Staphylococcus aureus Methionine import ATP-binding protein MetN 2 (metN2)

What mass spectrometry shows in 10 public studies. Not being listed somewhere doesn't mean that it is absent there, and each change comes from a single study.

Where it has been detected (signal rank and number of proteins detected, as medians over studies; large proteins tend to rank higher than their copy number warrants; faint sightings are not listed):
* cultured cells; no. 550 of 1600 (6 studies, 300 to 940)

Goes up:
* 500 µM 2,2-dipyridyl (6 h) vs untreated, in Staphylococcus aureus USA300 LAC wild-type cells grown in TSB: 2-fold (n=3)
* cefazolin (16 µg/mL) vs untreated, in Staphylococcus aureus USA300 JE2 cultures in BHI broth: 5.1-fold (n=3)
* growth on bovine serum vs growth on BHI, in Staphylococcus aureus JE2 (MRSA) cultures grown on agar: 75-fold (n=5)
* growth in milk vs growth on BHI, in Staphylococcus aureus JE2 (MRSA) cultures grown on agar: 65-fold (n=5)

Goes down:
* monensin-resistant mutant 1 vs susceptible parent strain, in Staphylococcus aureus USA300 JE2 strains grown in Mueller-Hinton broth: 3.2-fold (n=2)
* monensin-resistant mutant 2 vs susceptible parent strain, in Staphylococcus aureus USA300 JE2 strains grown in Mueller-Hinton broth: 4.8-fold (n=2)
* monensin-resistant mutant 3 vs susceptible parent strain, in Staphylococcus aureus USA300 JE2 strains grown in Mueller-Hinton broth: 3.8-fold (n=2)
* monensin-resistant mutant 4 vs susceptible parent strain, in Staphylococcus aureus USA300 JE2 strains grown in Mueller-Hinton broth: 5.1-fold (n=2)
* 6 µM L15 (5 h) vs DMSO, in Staphylococcus aureus USA300 Lac (JE2) cells: 2.3-fold (n=4)
* 6 h vs 3 h of growth, in cells of Staphylococcus aureus USA300 LAC grown in TSB: 1.7-fold (n=4)
* 16 h vs 3 h of growth, in cells of Staphylococcus aureus USA300 LAC grown in TSB: 2.1-fold (n=4)